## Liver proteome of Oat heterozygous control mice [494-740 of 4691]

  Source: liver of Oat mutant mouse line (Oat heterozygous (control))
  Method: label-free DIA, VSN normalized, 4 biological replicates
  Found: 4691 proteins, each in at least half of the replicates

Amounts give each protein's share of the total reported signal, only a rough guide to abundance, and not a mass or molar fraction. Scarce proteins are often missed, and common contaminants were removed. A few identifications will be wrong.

{"symbol": "Suox", "name": "Sulfite oxidase, mitochondrial", "amount (ppm)": 360}
{"symbol": "Serpinh1", "name": "Serpin H1", "amount (ppm)": 360}
{"symbol": "Ddx5", "name": "Probable ATP-dependent RNA helicase DDX5", "amount (ppm)": 360}
{"symbol": "Pdhb", "name": "Pyruvate dehydrogenase E1 component subunit beta, mitochondrial", "amount (ppm)": 360}
{"symbol": "Echdc3", "name": "Enoyl-CoA hydratase domain-containing protein 3, mitochondrial", "amount (ppm)": 360}
{"symbol": "Acad9", "name": "Complex I assembly factor ACAD9, mitochondrial", "amount (ppm)": 360}
{"symbol": "Erp44", "name": "Endoplasmic reticulum resident protein 44", "amount (ppm)": 360}
{"symbol": "Pipox", "name": "Peroxisomal sarcosine oxidase", "amount (ppm)": 360}
{"symbol": "Galm", "name": "Galactose mutarotase", "amount (ppm)": 350}
{"symbol": "Surf4", "name": "Surfeit locus protein 4", "amount (ppm)": 350}
{"symbol": "Anpep", "name": "Aminopeptidase N", "amount (ppm)": 350}
{"symbol": "Pdxk", "name": "Pyridoxal kinase", "amount (ppm)": 350}
{"symbol": "Atp6v1a", "name": "V-type proton ATPase catalytic subunit A", "amount (ppm)": 350}
{"symbol": "Tubb2a", "name": "Tubulin beta-2A chain", "amount (ppm)": 350}
{"symbol": "Slc25a15", "name": "Mitochondrial ornithine transporter 1", "amount (ppm)": 350}
{"symbol": "Urah", "name": "5-hydroxyisourate hydrolase", "amount (ppm)": 350}
{"symbol": "Hacd3", "name": "Very-long-chain (3R)-3-hydroxyacyl-CoA dehydratase 3", "amount (ppm)": 350}
{"symbol": "Rpl26", "name": "Large ribosomal subunit protein uL24", "amount (ppm)": 350}
{"symbol": "Gss", "name": "Glutathione synthetase", "amount (ppm)": 350}
{"symbol": "Gclm", "name": "Glutamate--cysteine ligase regulatory subunit", "amount (ppm)": 340}
{"symbol": "Rpl3", "name": "Large ribosomal subunit protein uL3", "amount (ppm)": 340}
{"symbol": "Psmb1", "name": "Proteasome subunit beta type-1", "amount (ppm)": 340}
{"symbol": "Sult2a1", "name": "Sulfotransferase 2A1", "amount (ppm)": 340}
{"symbol": "Ywhag", "name": "14-3-3 protein gamma", "amount (ppm)": 340}
{"symbol": "Hao2", "name": "2-Hydroxyacid oxidase 2", "amount (ppm)": 340}
{"symbol": "Psmd3", "name": "26S proteasome non-ATPase regulatory subunit 3", "amount (ppm)": 340}
{"symbol": "Sod2", "name": "Superoxide dismutase [Mn], mitochondrial", "amount (ppm)": 340}
{"symbol": "Cnpy2", "name": "Protein canopy homolog 2", "amount (ppm)": 340}
{"symbol": "Eef1b", "name": "Elongation factor 1-beta", "amount (ppm)": 340}
{"symbol": "Hsd17b8", "name": "(3R)-3-hydroxyacyl-CoA dehydrogenase", "amount (ppm)": 340}
{"symbol": "Rpl30", "name": "Large ribosomal subunit protein eL30", "amount (ppm)": 340}
{"symbol": "Hnrnpab", "name": "Heterogeneous nuclear ribonucleoprotein A/B", "amount (ppm)": 330}
{"symbol": "Aars1", "name": "Alanine--tRNA ligase, cytoplasmic", "amount (ppm)": 330}
{"symbol": "Uggt1", "name": "UDP-glucose:glycoprotein glucosyltransferase 1", "amount (ppm)": 330}
{"symbol": "Cct6a", "name": "T-complex protein 1 subunit zeta", "amount (ppm)": 330}
{"symbol": "Ttpa", "name": "Alpha-tocopherol transfer protein", "amount (ppm)": 330}
{"symbol": "Hnrnpd", "name": "Heterogeneous nuclear ribonucleoprotein D0", "amount (ppm)": 330}
{"symbol": "Slc25a20", "name": "Mitochondrial carnitine/acylcarnitine carrier protein", "amount (ppm)": 330}
{"symbol": "Rpl19", "name": "Large ribosomal subunit protein eL19", "amount (ppm)": 330}
{"symbol": "Rab2a", "name": "Ras-related protein Rab-2A", "amount (ppm)": 320}
{"symbol": "Ndufa9", "name": "NADH dehydrogenase [ubiquinone] 1 alpha subcomplex subunit 9, mitochondrial", "amount (ppm)": 320}
{"symbol": "Ak3", "name": "GTP:AMP phosphotransferase AK3, mitochondrial", "amount (ppm)": 320}
{"symbol": "Akr7a2", "name": "Aflatoxin B1 aldehyde reductase member 2", "amount (ppm)": 320}
{"symbol": "Acp1", "name": "Low molecular weight phosphotyrosine protein phosphatase", "amount (ppm)": 320}
{"symbol": "Rpl23", "name": "Large ribosomal subunit protein uL14", "amount (ppm)": 320}
{"symbol": "Sec23a", "name": "Protein transport protein Sec23A", "amount (ppm)": 320}
{"symbol": "Eif3b", "name": "Eukaryotic translation initiation factor 3 subunit B", "amount (ppm)": 320}
{"symbol": "Ndufa13", "name": "NADH dehydrogenase [ubiquinone] 1 alpha subcomplex subunit 13", "amount (ppm)": 320}
{"symbol": "Cct4", "name": "T-complex protein 1 subunit delta", "amount (ppm)": 310}
{"symbol": "Ctsb", "name": "Cathepsin B", "amount (ppm)": 310}
{"symbol": "Dhx9", "name": "ATP-dependent RNA helicase A", "amount (ppm)": 310}
{"symbol": "Glod4", "name": "Glyoxalase domain-containing protein 4", "amount (ppm)": 310}
{"symbol": "Aspdh", "name": "Aspartate dehydrogenase domain-containing protein", "amount (ppm)": 310}
{"symbol": "Cyp1a2", "name": "Cytochrome P450 1A2", "amount (ppm)": 310}
{"symbol": "Ttc36", "name": "Tetratricopeptide repeat protein 36", "amount (ppm)": 310}
{"symbol": "Mccc2", "name": "Methylcrotonoyl-CoA carboxylase beta chain, mitochondrial", "amount (ppm)": 310}
{"symbol": "Pygb", "name": "Glycogen phosphorylase, brain form", "amount (ppm)": 310}
{"symbol": "Pcbp1", "name": "Poly(rC)-binding protein 1", "amount (ppm)": 300}
{"symbol": "Inmt", "name": "Indolethylamine N-methyltransferase", "amount (ppm)": 300}
{"symbol": "Sec14l4", "name": "SEC14-like protein 4", "amount (ppm)": 300}
{"symbol": "Cct7", "name": "T-complex protein 1 subunit eta", "amount (ppm)": 300}
{"symbol": "Selenbp1", "name": "Methanethiol oxidase", "amount (ppm)": 300}
{"symbol": "Kmo", "name": "Kynurenine 3-monooxygenase", "amount (ppm)": 300}
{"symbol": "Arpc4", "name": "Actin-related protein 2/3 complex subunit 4", "amount (ppm)": 300}
{"symbol": "Ctnnd1", "name": "Catenin delta-1", "amount (ppm)": 300}
{"symbol": "Hyou1", "name": "Hypoxia up-regulated protein 1", "amount (ppm)": 300}
{"symbol": "Psma6", "name": "Proteasome subunit alpha type-6", "amount (ppm)": 300}
{"symbol": "Tecr", "name": "Very-long-chain enoyl-CoA reductase", "amount (ppm)": 300}
{"symbol": "Cyp2c70", "name": "Cytochrome P450 2C70", "amount (ppm)": 300}
{"symbol": "Cbr4", "name": "3-oxoacyl-[acyl-carrier-protein] reductase", "amount (ppm)": 300}
{"symbol": "Qdpr", "name": "Dihydropteridine reductase", "amount (ppm)": 290}
{"symbol": "Rps3a", "name": "Small ribosomal subunit protein eS1", "amount (ppm)": 290}
{"symbol": "Slc2a2", "name": "Solute carrier family 2, facilitated glucose transporter member 2", "amount (ppm)": 290}
{"symbol": "Ank1", "name": "Ankyrin-1", "amount (ppm)": 290}
{"symbol": "Psma3", "name": "Proteasome subunit alpha type-3", "amount (ppm)": 290}
{"symbol": "Taldo1", "name": "Transaldolase", "amount (ppm)": 290}
{"symbol": "Arf5", "name": "ADP-ribosylation factor 5", "amount (ppm)": 290}
{"symbol": "Pon3", "name": "Serum paraoxonase/lactonase 3", "amount (ppm)": 290}
{"symbol": "Hsdl2", "name": "Hydroxysteroid dehydrogenase-like protein 2", "amount (ppm)": 290}
{"symbol": "Dcxr", "name": "L-xylulose reductase", "amount (ppm)": 290}
{"symbol": "Glyctk", "name": "Glycerate kinase", "amount (ppm)": 290}
{"symbol": "Snx2", "name": "Sorting nexin-2", "amount (ppm)": 290}
{"symbol": "Lasp1", "name": "LIM and SH3 domain protein 1", "amount (ppm)": 290}
{"symbol": "Prdx3", "name": "Thioredoxin-dependent peroxide reductase, mitochondrial", "amount (ppm)": 290}
{"symbol": "Fkbp2", "name": "Peptidyl-prolyl cis-trans isomerase FKBP2", "amount (ppm)": 290}
{"symbol": "Ddb1", "name": "DNA damage-binding protein 1", "amount (ppm)": 280}
{"symbol": "Pmm2", "name": "Phosphomannomutase 2", "amount (ppm)": 280}
{"symbol": "Dbt", "name": "Lipoamide acyltransferase component of branched-chain alpha-keto acid dehydrogenase complex, mitochondrial", "amount (ppm)": 280}
{"symbol": "Nucb1", "name": "Nucleobindin-1", "amount (ppm)": 280}
{"symbol": "Cct5", "name": "T-complex protein 1 subunit epsilon", "amount (ppm)": 280}
{"symbol": "Afg2a", "name": "ATPase family gene 2 protein homolog A", "amount (ppm)": 280}
{"symbol": "Nherf1", "name": "Na(+)/H(+) exchange regulatory cofactor NHE-RF1", "amount (ppm)": 280}
{"symbol": "Psmc5", "name": "26S proteasome regulatory subunit 8", "amount (ppm)": 280}
{"symbol": "Cyp3a11", "name": "Cytochrome P450 3A11", "amount (ppm)": 280}
{"symbol": "Ddah1", "name": "N(G),N(G)-dimethylarginine dimethylaminohydrolase 1", "amount (ppm)": 270}
{"symbol": "Bckdhb", "name": "2-oxoisovalerate dehydrogenase subunit beta, mitochondrial", "amount (ppm)": 270}
{"symbol": "Capzb", "name": "F-actin-capping protein subunit beta", "amount (ppm)": 270}
{"symbol": "Hsd17b11", "name": "Estradiol 17-beta-dehydrogenase 11", "amount (ppm)": 270}
{"symbol": "Adhfe1", "name": "Hydroxyacid-oxoacid transhydrogenase, mitochondrial", "amount (ppm)": 270}
{"symbol": "Nars1", "name": "Asparagine--tRNA ligase, cytoplasmic", "amount (ppm)": 270}
{"symbol": "Sfxn1", "name": "Sideroflexin-1", "amount (ppm)": 270}
{"symbol": "Rpl21", "name": "Large ribosomal subunit protein eL21", "amount (ppm)": 270}
{"symbol": "Eif3c", "name": "Eukaryotic translation initiation factor 3 subunit C", "amount (ppm)": 270}
{"symbol": "Tpm4", "name": "Tropomyosin alpha-4 chain", "amount (ppm)": 270}
{"symbol": "Calu", "name": "Calumenin", "amount (ppm)": 270}
{"symbol": "Rpl35a", "name": "Large ribosomal subunit protein eL33", "amount (ppm)": 270}
{"symbol": "Mmut", "name": "Methylmalonyl-CoA mutase, mitochondrial", "amount (ppm)": 270}
{"symbol": "Ces1c", "name": "Carboxylesterase 1C", "amount (ppm)": 270}
{"symbol": "Pgd", "name": "6-phosphogluconate dehydrogenase, decarboxylating", "amount (ppm)": 270}
{"symbol": "Dpysl2", "name": "Dihydropyrimidinase-related protein 2", "amount (ppm)": 270}
{"symbol": "Gckr", "name": "Glucokinase regulatory protein", "amount (ppm)": 270}
{"symbol": "Pdia5", "name": "Protein disulfide-isomerase A5", "amount (ppm)": 260}
{"symbol": "Cisd1", "name": "CDGSH iron-sulfur domain-containing protein 1", "amount (ppm)": 260}
{"symbol": "Nqo2", "name": "Ribosyldihydronicotinamide dehydrogenase [quinone]", "amount (ppm)": 260}
{"symbol": "Gamt", "name": "Guanidinoacetate N-methyltransferase", "amount (ppm)": 260}
{"symbol": "Rars1", "name": "Arginine--tRNA ligase, cytoplasmic", "amount (ppm)": 260}
{"symbol": "Acad8", "name": "Isobutyryl-CoA dehydrogenase, mitochondrial", "amount (ppm)": 260}
{"symbol": "Rab14", "name": "Ras-related protein Rab-14", "amount (ppm)": 260}
{"symbol": "Hmgb1", "name": "High mobility group protein B1", "amount (ppm)": 260}
{"symbol": "Prxl2a", "name": "Peroxiredoxin-like 2A", "amount (ppm)": 260}
{"symbol": "Glyat", "name": "Glycine N-acyltransferase", "amount (ppm)": 260}
{"symbol": "Anxa4", "name": "Annexin A4", "amount (ppm)": 260}
{"symbol": "Cndp2", "name": "Cytosolic non-specific dipeptidase", "amount (ppm)": 260}
{"symbol": "Aldh5a1", "name": "Succinate-semialdehyde dehydrogenase, mitochondrial", "amount (ppm)": 260}
{"symbol": "Acaca", "name": "Acetyl-CoA carboxylase 1", "amount (ppm)": 260}
{"symbol": "Atad3a", "name": "ATPase family AAA domain-containing protein 3A", "amount (ppm)": 260}
{"symbol": "Hnrnpa1", "name": "Heterogeneous nuclear ribonucleoprotein A1", "amount (ppm)": 260}
{"symbol": "Dnpep", "name": "Aspartyl aminopeptidase", "amount (ppm)": 260}
{"symbol": "Rpl32", "name": "Large ribosomal subunit protein eL32", "amount (ppm)": 260}
{"symbol": "Cryz", "name": "Quinone oxidoreductase", "amount (ppm)": 260}
{"symbol": "Naprt", "name": "Nicotinate phosphoribosyltransferase", "amount (ppm)": 260}
{"symbol": "Kynu", "name": "Kynureninase", "amount (ppm)": 260}
{"symbol": "Psmd1", "name": "26S proteasome non-ATPase regulatory subunit 1", "amount (ppm)": 260}
{"symbol": "Psmb5", "name": "Proteasome subunit beta type-5", "amount (ppm)": 250}
{"symbol": "Cyp2b9", "name": "Cytochrome P450 2B9", "amount (ppm)": 250}
{"symbol": "Nipsnap3b", "name": "Protein NipSnap homolog 3B", "amount (ppm)": 250}
{"symbol": "Lman2", "name": "Vesicular integral-membrane protein VIP36", "amount (ppm)": 250}
{"symbol": "Psmd11", "name": "26S proteasome non-ATPase regulatory subunit 11", "amount (ppm)": 250}
{"symbol": "Ywhaq", "name": "14-3-3 protein theta", "amount (ppm)": 250}
{"symbol": "Hal", "name": "Histidine ammonia-lyase", "amount (ppm)": 250}
{"symbol": "Hibch", "name": "3-hydroxyisobutyryl-CoA hydrolase, mitochondrial", "amount (ppm)": 250}
{"symbol": "Ctnna1", "name": "Catenin alpha-1", "amount (ppm)": 250}
{"symbol": "Dhfr", "name": "Dihydrofolate reductase", "amount (ppm)": 250}
{"symbol": "Coasy", "name": "Bifunctional coenzyme A synthase", "amount (ppm)": 250}
{"symbol": "Rps24", "name": "Small ribosomal subunit protein eS24", "amount (ppm)": 250}
{"symbol": "Atp6v1b2", "name": "V-type proton ATPase subunit B, brain isoform", "amount (ppm)": 250}
{"symbol": "Tmem205", "name": "Transmembrane protein 205", "amount (ppm)": 250}
{"symbol": "Psmd6", "name": "26S proteasome non-ATPase regulatory subunit 6", "amount (ppm)": 250}
{"symbol": "Prep", "name": "Prolyl endopeptidase", "amount (ppm)": 250}
{"symbol": "Abcb11", "name": "Bile salt export pump", "amount (ppm)": 250}
{"symbol": "Dlat", "name": "Dihydrolipoyllysine-residue acetyltransferase component of pyruvate dehydrogenase complex, mitochondrial", "amount (ppm)": 250}
{"symbol": "Vps35", "name": "Vacuolar protein sorting-associated protein 35", "amount (ppm)": 250}
{"symbol": "Fabp4", "name": "Fatty acid-binding protein, adipocyte", "amount (ppm)": 250}
{"symbol": "Comt", "name": "Catechol O-methyltransferase", "amount (ppm)": 250}
{"symbol": "Gsto1", "name": "Glutathione S-transferase omega-1", "amount (ppm)": 240}
{"symbol": "Rtcb", "name": "RNA-splicing ligase RtcB homolog", "amount (ppm)": 240}
{"symbol": "Spryd4", "name": "SPRY domain-containing protein 4", "amount (ppm)": 240}
{"symbol": "Phyh", "name": "Phytanoyl-CoA dioxygenase, peroxisomal", "amount (ppm)": 240}
{"symbol": "Mtch2", "name": "Mitochondrial carrier homolog 2", "amount (ppm)": 240}
{"symbol": "Tars1", "name": "Threonine--tRNA ligase 1, cytoplasmic", "amount (ppm)": 240}
{"symbol": "Uqcrb", "name": "Cytochrome b-c1 complex subunit 7", "amount (ppm)": 240}
{"symbol": "Psme2", "name": "Proteasome activator complex subunit 2", "amount (ppm)": 240}
{"symbol": "Tmpo", "name": "Lamina-associated polypeptide 2, isoforms alpha/zeta", "amount (ppm)": 240}
{"symbol": "Pdzk1", "name": "Na(+)/H(+) exchange regulatory cofactor NHE-RF3", "amount (ppm)": 240}
{"symbol": "Amt", "name": "Aminomethyltransferase, mitochondrial", "amount (ppm)": 240}
{"symbol": "Lars1", "name": "Leucine--tRNA ligase, cytoplasmic", "amount (ppm)": 240}
{"symbol": "Ybx1", "name": "Y-box-binding protein 1", "amount (ppm)": 240}
{"symbol": "Uqcr10", "name": "Cytochrome b-c1 complex subunit 9", "amount (ppm)": 240}
{"symbol": "Mettl7a1", "name": "MCG20149, isoform CRA_a", "amount (ppm)": 240}
{"symbol": "Gstp3", "name": "Glutathione S-transferase pi 3", "amount (ppm)": 240}
{"symbol": "Sfpq", "name": "Splicing factor, proline- and glutamine-rich", "amount (ppm)": 230}
{"symbol": "Coq8a", "name": "Atypical kinase COQ8A, mitochondrial", "amount (ppm)": 230}
{"symbol": "Usp5", "name": "Ubiquitin carboxyl-terminal hydrolase 5", "amount (ppm)": 230}
{"symbol": "Tubb4b", "name": "Tubulin beta-4B chain", "amount (ppm)": 230}
{"symbol": "Abcc6", "name": "ATP-binding cassette sub-family C member 6", "amount (ppm)": 230}
{"symbol": "Lonp2", "name": "Lon protease homolog 2, peroxisomal", "amount (ppm)": 230}
{"symbol": "Rpl9", "name": "Large ribosomal subunit protein uL6", "amount (ppm)": 230}
{"symbol": "Lcp1", "name": "Plastin-2", "amount (ppm)": 230}
{"symbol": "Psmc2", "name": "26S proteasome regulatory subunit 7", "amount (ppm)": 230}
{"symbol": "Q91V76", "name": "Ester hydrolase C11orf54 homolog", "amount (ppm)": 230}
{"symbol": "Pmpca", "name": "Mitochondrial-processing peptidase subunit alpha", "amount (ppm)": 230}
{"symbol": "Cyp2d9", "name": "Cytochrome P450 2D9", "amount (ppm)": 230}
{"symbol": "Septin9", "name": "Septin-9", "amount (ppm)": 230}
{"symbol": "Park7", "name": "Parkinson disease protein 7 homolog", "amount (ppm)": 230}
{"symbol": "Gstt2", "name": "Glutathione S-transferase theta-2", "amount (ppm)": 230}
{"symbol": "Ppp2r1a", "name": "Serine/threonine-protein phosphatase 2A 65 kDa regulatory subunit A alpha isoform", "amount (ppm)": 230}
{"symbol": "Iars1", "name": "Isoleucine--tRNA ligase, cytoplasmic", "amount (ppm)": 230}
{"symbol": "Hnrnpl", "name": "Heterogeneous nuclear ribonucleoprotein L", "amount (ppm)": 230}
{"symbol": "Lancl1", "name": "Glutathione S-transferase LANCL1", "amount (ppm)": 230}
{"symbol": "Tfrc", "name": "Transferrin receptor protein 1", "amount (ppm)": 230}
{"symbol": "Ube2n", "name": "Ubiquitin-conjugating enzyme E2 N", "amount (ppm)": 230}
{"symbol": "Prpf8", "name": "Pre-mRNA-processing-splicing factor 8", "amount (ppm)": 230}
{"symbol": "Gcn1", "name": "Stalled ribosome sensor GCN1", "amount (ppm)": 220}
{"symbol": "Hp", "name": "Haptoglobin", "amount (ppm)": 220}
{"symbol": "Ap1b1", "name": "AP-1 complex subunit beta-1", "amount (ppm)": 220}
{"symbol": "Idh3a", "name": "Isocitrate dehydrogenase [NAD] subunit alpha, mitochondrial", "amount (ppm)": 220}
{"symbol": "Ifi47", "name": "GTP-binding protein", "amount (ppm)": 220}
{"symbol": "Wdr1", "name": "WD repeat-containing protein 1", "amount (ppm)": 220}
{"symbol": "Eif3f", "name": "Eukaryotic translation initiation factor 3 subunit F", "amount (ppm)": 220}
{"symbol": "Tpm1", "name": "Tropomyosin alpha-1 chain", "amount (ppm)": 220}
{"symbol": "Cs", "name": "Citrate synthase, mitochondrial", "amount (ppm)": 220}
{"symbol": "Gsta4", "name": "Glutathione S-transferase A4", "amount (ppm)": 220}
{"symbol": "Ugt2b36", "name": "UDP-glucuronosyltransferase", "amount (ppm)": 220}
{"symbol": "Gcat", "name": "2-amino-3-ketobutyrate coenzyme A ligase, mitochondrial", "amount (ppm)": 220}
{"symbol": "Psma5", "name": "Proteasome subunit alpha type-5", "amount (ppm)": 220}
{"symbol": "Psmd12", "name": "26S proteasome non-ATPase regulatory subunit 12", "amount (ppm)": 220}
{"symbol": "Stip1", "name": "Stress-induced-phosphoprotein 1", "amount (ppm)": 220}
{"symbol": "Mpc1", "name": "Mitochondrial pyruvate carrier 1", "amount (ppm)": 220}
{"symbol": "Akr1b7", "name": "Aldo-keto reductase family 1 member B7", "amount (ppm)": 220}
{"symbol": "Srsf1", "name": "Serine/arginine-rich splicing factor 1", "amount (ppm)": 220}
{"symbol": "Serpinc1", "name": "Antithrombin-III", "amount (ppm)": 220}
{"symbol": "Timm44", "name": "Mitochondrial import inner membrane translocase subunit TIM44", "amount (ppm)": 220}
{"symbol": "Copg1", "name": "Coatomer subunit gamma-1", "amount (ppm)": 220}
{"symbol": "Rmdn1", "name": "Regulator of microtubule dynamics protein 1", "amount (ppm)": 210}
{"symbol": "Naxe", "name": "NAD(P)H-hydrate epimerase", "amount (ppm)": 210}
{"symbol": "Fkbp4", "name": "Peptidyl-prolyl cis-trans isomerase FKBP4", "amount (ppm)": 210}
{"symbol": "Stt3b", "name": "Dolichyl-diphosphooligosaccharide--protein glycosyltransferase subunit STT3B", "amount (ppm)": 210}
{"symbol": "Erp29", "name": "Endoplasmic reticulum resident protein 29", "amount (ppm)": 210}
{"symbol": "Gale", "name": "UDP-glucose 4-epimerase", "amount (ppm)": 210}
{"symbol": "Nit1", "name": "Deaminated glutathione amidase", "amount (ppm)": 210}
{"symbol": "Dstn", "name": "Destrin", "amount (ppm)": 210}
{"symbol": "Rps23", "name": "Small ribosomal subunit protein uS12", "amount (ppm)": 210}
{"symbol": "Mybbp1a", "name": "Myb-binding protein 1A", "amount (ppm)": 210}
{"symbol": "Sdhc", "name": "Succinate dehydrogenase cytochrome b560 subunit, mitochondrial", "amount (ppm)": 210}
{"symbol": "Fads2", "name": "Acyl-CoA 6-desaturase", "amount (ppm)": 210}
{"symbol": "Cyp2d22", "name": "Cytochrome P450 CYP2D22", "amount (ppm)": 210}
{"symbol": "Gm11214", "name": "Predicted gene 11214", "amount (ppm)": 210}
{"symbol": "Samm50", "name": "Sorting and assembly machinery component 50 homolog", "amount (ppm)": 210}
{"symbol": "Pcyox1", "name": "Prenylcysteine oxidase 1", "amount (ppm)": 210}
{"symbol": "Tpmt", "name": "Thiopurine S-methyltransferase", "amount (ppm)": 200}
{"symbol": "Cbr3", "name": "Carbonyl reductase [NADPH] 3", "amount (ppm)": 200}
{"symbol": "Pgm3", "name": "Phosphoacetylglucosamine mutase", "amount (ppm)": 200}
{"symbol": "Rab6a", "name": "Ras-related protein Rab-6A", "amount (ppm)": 200}
{"symbol": "Eif3e", "name": "Eukaryotic translation initiation factor 3 subunit E", "amount (ppm)": 200}
{"symbol": "Khk", "name": "Ketohexokinase", "amount (ppm)": 200}
{"symbol": "Sec61b", "name": "Protein transport protein Sec61 subunit beta", "amount (ppm)": 200}
{"symbol": "Kng1", "name": "Kininogen-1", "amount (ppm)": 200}
{"symbol": "Sec24c", "name": "SEC24 related gene family, member C (S. cerevisiae), isoform CRA_a", "amount (ppm)": 200}
{"symbol": "Ptgr3", "name": "Prostaglandin reductase-3", "amount (ppm)": 200}
{"symbol": "Arcn1", "name": "Coatomer subunit delta", "amount (ppm)": 200}
{"symbol": "Rps26", "name": "Small ribosomal subunit protein eS26", "amount (ppm)": 200}
{"symbol": "Cald1", "name": "Caldesmon 1", "amount (ppm)": 200}
{"symbol": "H1-0", "name": "Histone H1.0", "amount (ppm)": 200}
{"symbol": "Hykk", "name": "Hydroxylysine kinase", "amount (ppm)": 200}
{"symbol": "Gys2", "name": "Glycogen [starch] synthase, liver", "amount (ppm)": 200}
{"symbol": "Hnrnpc", "name": "Heterogeneous nuclear ribonucleoproteins C1/C2", "amount (ppm)": 200}
{"symbol": "Pfkl", "name": "ATP-dependent 6-phosphofructokinase, liver type", "amount (ppm)": 200}